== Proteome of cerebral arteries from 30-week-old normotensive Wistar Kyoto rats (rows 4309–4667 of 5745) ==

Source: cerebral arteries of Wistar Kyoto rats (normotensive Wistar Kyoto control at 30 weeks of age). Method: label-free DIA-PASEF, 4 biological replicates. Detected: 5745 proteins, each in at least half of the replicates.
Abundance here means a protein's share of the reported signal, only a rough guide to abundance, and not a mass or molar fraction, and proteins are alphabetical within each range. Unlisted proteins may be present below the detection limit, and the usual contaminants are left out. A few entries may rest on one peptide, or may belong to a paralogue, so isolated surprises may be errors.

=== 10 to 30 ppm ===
- 2510039O18Rikl
- 6430548M08Rikl
- Abca1
- Phospholipid-transporting ATPase ABCA3 (Abca3)
- ATP-binding cassette sub-family F member 3 (Abcf3)
- Protein ABHD14A (Abhd14a)
- Actin-binding LIM protein 2 (Ablim2)
- Acyl-CoA dehydrogenase family member 11 (Acad11)
- Angiotensin-converting enzyme 2 (Ace2)
- Long-chain-fatty-acid--CoA ligase 5 (Acsl5)
- Actr3b
- Adhesion G-protein coupled receptor G2 (Adgrg2)
- Adhesion G protein-coupled receptor L2 (Adgrl2)
- Hydroxyacid-oxoacid transhydrogenase, mitochondrial (Adhfe1)
- Adss1
- Agfg2
- Aldo-keto reductase family 1 member B7 (Akr1b7)
- Retinaldehyde dehydrogenase 3 (Aldh1a3)
- Anaphase-promoting complex subunit 5 (Anapc5)
- Mineralization regulator ANKH (Ankh)
- Ankyrin repeat domain-containing protein 46 (Ankrd46)
- Ap1s2
- AP-4 complex subunit mu-1 (Ap4m1)
- Serine/threonine-protein kinase A-Raf (Araf)
- ADP-ribosylation factor GTPase-activating protein 3 (Arfgap3)
- Arhgap45
- Arhgap5
- Arid1a
- Arid1b
- ADP-ribosylation factor-like protein 1 (Arl1)
- Armc6
- LisH domain-containing protein ARMC9 (Armc9)
- Damage-control phosphatase ARMT1 (Armt1)
- Activating signal cointegrator 1 complex subunit 3 (Ascc3)
- Atp11b
- V-type proton ATPase subunit S1 (Atp6ap1)
- Probable phospholipid-transporting ATPase IIB (Atp9b)
- Atpaf2
- BRISC and BRCA1-A complex member 1 (Babam1)
- Bco2
- Bltp1
- Bltp3b
- Bmpr2
- Bod1l1
- ADP-ribosyl cyclase/cyclic ADP-ribose hydrolase 2 (Bst1)
- C2cd2
- Voltage-dependent L-type calcium channel subunit beta-2 (Cacnb2)
- Calcium/calmodulin-dependent protein kinase type II subunit beta (Camk2b)
- Calmodulin-regulated spectrin-associated protein 1 (Camsap1)
- Protein CASC3 (Casc3)
- Caskin-1 (Caskin1)
- Cbl
- Cerebellin-1 (Cbln1)
- Cbx3
- Coiled-coil and C2 domain-containing protein 1A (Cc2d1a)
- Monocyte differentiation antigen CD14 (Cd14)
- CD63 antigen (Cd63)
- Cadherin-2 (Cdh2)
- Cell adhesion molecule CEACAM3 (Ceacam3)
- Cep192
- Chchd7
- Choline/ethanolamine kinase (Chkb)
- Chmp2b
- Chmp7
- Clec1b
- Clmn
- Chemerin-like receptor 1 (Cmklr1)
- Coa6
- Cog3
- Collagen alpha-1(V) chain (Col5a1)
- Commd7
- Cpne8
- Cpxm2
- Crtac1
- Casein kinase I isoform delta (Csnk1d)
- Cleavage stimulation factor subunit 1 (Cstf1)
- CTP synthase 2 (Ctps2)
- Cytl1
- Diacylglycerol lipase-alpha (Dagla)
- Protocadherin-16 (Dchs1)
- Dctn6
- Ddi2
- DENN domain-containing protein 5A (Dennd5a)
- Denr
- 7-dehydrocholesterol reductase (Dhcr7)
- Dnajc19
- Deoxyribonuclease-1-like 1 (Dnase1l1)
- Deoxyribonuclease-2-alpha (Dnase2)
- DNA (cytosine-5)-methyltransferase 1 (Dnmt1)
- A-type potassium channel modulatory protein DPP6 (Dpp6)
- Protein dpy-30 homolog (Dpy30)
- Enoyl-CoA hydratase domain-containing protein 3, mitochondrial (Echdc3)
- Eci3
- Edem3
- Peroxisomal bifunctional enzyme (Ehhadh)
- eIF-2-alpha kinase GCN2 (Eif2ak4)
- Translation initiation factor eIF2B subunit alpha (Eif2b1)
- Translation initiation factor eIF2B subunit delta (Eif2b4)
- Eif4g3
- Elmo1
- Eml3
- Ephrin type-A receptor 3 (Epha3)
- Eps15
- Receptor tyrosine-protein kinase erbB-2 (Erbb2)
- ERC protein 2 (Erc2)
- Ercc2
- Endoplasmic reticulum membrane-associated RNA degradation protein (Ermard)
- Exosome complex component 10 (Exosc10)
- F5
- Leucine repeat adapter protein 25 (Fam89b)
- F-box only protein 30 (Fbxo30)
- Fchsd2
- Fcsk
- Tyrosine-protein kinase Fer (Fer)
- Fetuin-B (Fetub)
- Fasciculation and elongation protein zeta-2 (Fez2)
- FGFR1 oncogene partner 2 homolog (Fgfr1op2)
- Fggy
- Fin bud initiation factor homolog (Fibin)
- Protein FMC1 homolog (Fmc1)
- FXYD domain-containing ion transport regulator 6 (Fxyd6)
- Tyrosine-protein kinase Fyn (Fyn)
- Glutamate decarboxylase 2 (Gad2)
- Ganc
- Neuromodulin (Gap43)
- Vitamin D-binding protein (Gc)
- Ribosome-releasing factor 2, mitochondrial (Gfm2)
- Gfra2
- Gigyf2
- Gap junction alpha-4 protein (Gja4)
- Glycerol kinase (Gk)
- Glycolipid transfer protein (GLTP)
- Guanine nucleotide-binding protein G(z) subunit alpha (Gnaz)
- Golt1b
- Gopc
- Gpat4
- Glypican-1 (Gpc1)
- Growth factor receptor-bound protein 10 (Grb10)
- G protein-coupled receptor kinase 6 (Grk6)
- Gtpbp6
- H4f3
- Hccs
- Hdac2
- Protein HEXIM1 (Hexim1)
- Hif1an
- Heat shock 70 kDa protein 4L (Hspa4l)
- Hsp70-binding protein 1 (Hspbp1)
- Ifi35
- Ifit2
- Ift20
- Intraflagellar transport protein 22 homolog (Ift22)
- Intraflagellar transport protein 81 homolog (Ift81)
- Insulin receptor (Insr)
- Inositol hexakisphosphate kinase 1 (Ip6k1)
- Iqsec2
- Itga2b
- Itih2
- Calcium-activated potassium channel subunit beta-1 (Kcnmb1)
- Kelch-like ECH-associated protein 1 (Keap1)
- Kif21a
- Kif3b
- Lactb
- Larp1
- RNA polymerase-associated protein LEO1 (Leo1)
- LIM domain-containing protein 2 (Limd2)
- LIX1-like protein (Lix1l)
- Lnpk
- LOC102546864
- LOC102551633
- Lysophosphatidylcholine acyltransferase 2 (Lpcat2)
- Lrch3
- Lrrc40
- Volume-regulated anion channel subunit LRRC8A (Lrrc8a)
- Man1c1
- Serine/threonine-protein kinase MARK2 (Mark2)
- MAP/microtubule affinity-regulating kinase 3 (Mark3)
- Malignant T-cell-amplified sequence 1 (Mcts1)
- Med12
- Mettl9
- Mfap5
- Mitofusin-1 (Mfn1)
- MHC class I-like protein MILL1 (Mill1)
- Mocs1
- Mortality factor 4-like protein 1 (Morf4l1)
- Myelin protein zero-like protein 1 (Mpzl1)
- Large ribosomal subunit protein uL10m (Mrpl10)
- Large ribosomal subunit protein uL14m (Mrpl14)
- Large ribosomal subunit protein bL17m (Mrpl17)
- Large ribosomal subunit protein uL2m (Mrpl2)
- Mrpl43
- Metallothionein-3 (Mt3)
- Mitochondrial fission regulator 2 (Mtfr2)
- Mto1
- Myosin light chain 1/3, skeletal muscle isoform (Myl1)
- Naa10
- N-alpha-acetyltransferase 35, NatC auxiliary subunit (Naa35)
- N-acylneuraminate-9-phosphatase (Nanp)
- Neurocan core protein (Ncan)
- Nuclear receptor corepressor 1 (Ncor1)
- Nedd4l
- Neuronal growth regulator 1 (Negr1)
- Merlin (Nf2)
- Nfxl1
- Peptide-N(4)-(N-acetyl-beta-glucosaminyl)asparagine amidase (Ngly1)
- Neuroligin-2 (Nlgn2)
- Nucleoside diphosphate kinase homolog 7 (Nme7)
- Nucleolar and coiled-body phosphoprotein 1 (Nolc1)
- Netrin-1 (Ntn1)
- Nudcd3
- Nudt16l1
- Nucleoporin NUP35 (Nup35)
- Nuclear pore complex protein Nup88 (Nup88)
- Opioid growth factor receptor (Ogfr)
- Osbpl2
- Oxnad1
- Prolyl 3-hydroxylase 1 (P3h1)
- Pabpc4
- Pacs2
- Serine/threonine-protein kinase PAK 3 (Pak3)
- Palmdelphin (Palmd)
- Pcdh7
- Pcid2
- PEST proteolytic signal-containing nuclear protein (Pcnp)
- 2',5'-phosphodiesterase 12 (Pde12)
- Pdxdc1
- Peroxisomal ATPase PEX6 (Pex6)
- Phactr4
- Phosphatidylinositol 4,5-bisphosphate 3-kinase catalytic subunit alpha isoform (Pik3ca)
- Phosphatidylinositol 5-phosphate 4-kinase type-2 beta (Pip4k2b)
- Serine/threonine-protein kinase N2 (Pkn2)
- Cytosolic phospholipase A2 (Pla2g4a)
- 85/88 kDa calcium-independent phospholipase A2 (Pla2g6)
- Pld4
- Plekha5
- Plin4
- Proteolipid protein 2 (Plp2)
- Pls1
- Plxnd1
- Polr2c
- Ppcdc
- Ppp4r2
- 5'-AMP-activated protein kinase subunit gamma-1 (Prkag1)
- Prkag2
- Prolactin-2A1 (Prl2a1)
- Ribose-phosphate pyrophosphokinase 1 (Prps1)
- Serine protease 23 (Prss23)
- Prtfdc1
- Psmg3
- Prostaglandin E synthase (Ptges)
- Ptpn13
- Ptprb
- Ptprk
- Receptor-type tyrosine-protein phosphatase N2 (Ptprn2)
- Pituitary tumor-transforming gene 1 protein-interacting protein (Pttg1ip)
- Pxdn
- Pycard
- Pym1
- Nicotinate-nucleotide pyrophosphorylase [carboxylating] (Qprt)
- Ras-related protein Rab-11B (Rab11b)
- Rabl6
- RAF proto-oncogene serine/threonine-protein kinase (Raf1)
- Ranbp10
- Rap2a
- RNA-binding motif, single-stranded-interacting protein 1 (Rbms1)
- RNA-binding motif protein, X chromosome (Rbmx)
- Rbsn
- RCC1 and BTB domain-containing protein 2 (Rcbtb2)
- RGD1562404
- Regulator of microtubule dynamics protein 1 (Rmdn1)
- Rmnd5a
- Rnf170
- Rnf20
- Rnf7
- Ras-related GTP-binding protein A (Rraga)
- Rskr
- RuvB-like 1 (Ruvbl1)
- RWD domain-containing protein 1 (Rwdd1)
- Samhd1
- NAD(+) hydrolase SARM1 (Sarm1)
- Sodium channel regulatory subunit beta-2 (Scn2b)
- N-terminal kinase-like protein (Scyl1)
- Selenoprotein S (Selenos)
- Sema3g
- Serine protease inhibitor A3N (Serpina3n)
- Sh3bgr
- SH3 domain-containing kinase-binding protein 1 (Sh3kbp1)
- SH3 and multiple ankyrin repeat domains protein 3 (Shank3)
- Sipa1
- Solute carrier family 15 member 4 (Slc15a4)
- Monocarboxylate transporter 1 (Slc16a1)
- Vesicular acetylcholine transporter (Slc18a3)
- Solute carrier family 23 member 2 (Slc23a2)
- Solute carrier family 25 member 16 (Slc25a16)
- Acetyl-coenzyme A transporter 1 (Slc33a1)
- Sodium/myo-inositol cotransporter 2 (Slc5a11)
- Sodium/iodide cotransporter (Slc5a5)
- Sodium/hydrogen exchanger 9 (Slc9a9)
- Smarcc1
- Smyd3
- Extracellular superoxide dismutase [Cu-Zn] (Sod3)
- Sowahc
- Spint2
- Spta1
- Sequestosome-1 (Sqstm1)
- Serine racemase (Srr)
- FACT complex subunit SSRP1 (Ssrp1)
- Type 2 lactosamine alpha-2,3-sialyltransferase (St3gal6)
- Stard7
- Syntaxin-17 (Stx17)
- Syntaxin-6 (Stx6)
- Stxbp6
- Synergin gamma (Synrg)
- Tank
- Thromboxane-A synthase (Tbxas1)
- Tyrosyl-DNA phosphodiesterase 2 (Tdp2)
- Tdrkh
- Tec
- Transferrin receptor protein 1 (Tfrc)
- Transforming growth factor beta-1 proprotein (Tgfb1)
- Transforming growth factor beta receptor type 3 (Tgfbr3)
- Tyrosine 3-monooxygenase (Th)
- Thbs3
- Thoc3
- Tial1
- Tk2
- Tmcc3
- Tumor necrosis factor alpha-induced protein 8-like protein 2 (Tnfaip8l2)
- Traf3
- TRAF-type zinc finger domain-containing protein 1 (Trafd1)
- Translocating chain-associated membrane protein 1 (Tram1)
- Mitochondrial tRNA-specific 2-thiouridylase 1 (Trmu)
- Transient receptor potential cation channel subfamily M member 4 (Trpm4)
- TSC22 domain family protein 1 (Tsc22d1)
- Tstd3
- Tubulin gamma-1 chain (Tubg1)
- Twsg1
- U2af1
- Ubp1
- Uck1
- UDP-glucose 6-dehydrogenase (Ugdh)
- Protein unc-119 homolog A (Unc119)
- Usp24
- Ust
- Vesicle-associated membrane protein 3 (Vamp3)
- Vps51
- Vps53
- Wdr11
- WD repeat domain 54 (Wdr54)
- Wipf2
- E3 ubiquitin-protein ligase XIAP (Xiap)
- Xrn1
- YLP motif-containing protein 1 (Ylpm1)
- Ythdf3
- Zinc finger and BTB domain-containing protein 7A (Zbtb7a)
- Zinc finger CCCH domain-containing protein 15 (Zc3h15)
- Zcchc8
- Palmitoyltransferase ZDHHC5 (Zdhhc5)
- Zfp36l2
- Zfyve1